## CTH1 Magnesium-protoporphyrin IX monomethyl ester [oxidative] cyclase 2, chloroplastic, Chlamydomonas reinhardtii [CHLRE_12g510050v5]

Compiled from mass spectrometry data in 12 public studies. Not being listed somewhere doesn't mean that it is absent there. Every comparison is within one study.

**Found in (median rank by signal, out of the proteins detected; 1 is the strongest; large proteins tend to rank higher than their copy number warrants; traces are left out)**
* cultured cells: no. 570 of 2400 (8 studies, middle half 500 to 740)

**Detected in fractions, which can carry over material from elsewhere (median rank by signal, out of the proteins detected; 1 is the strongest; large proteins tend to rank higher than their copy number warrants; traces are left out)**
* cultured cells, thylakoid membranes: no. 130 of 1300 (1 study)
* cultured cells, thylakoids: no. 300 of 2200 (1 study)
* thylakoids, BN-PAGE gel region: no. 180 of 820 (1 study)

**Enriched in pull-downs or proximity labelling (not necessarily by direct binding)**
* streptavidin pull-downs of biotinylated proteins from Chlamydomonas reinhardtii UVM4 cells; VIPP2-TurboID pull-down vs mCherry-TurboID, both after 2 mM H2O2 for 4 h, with added biotin: 2-fold (n=3)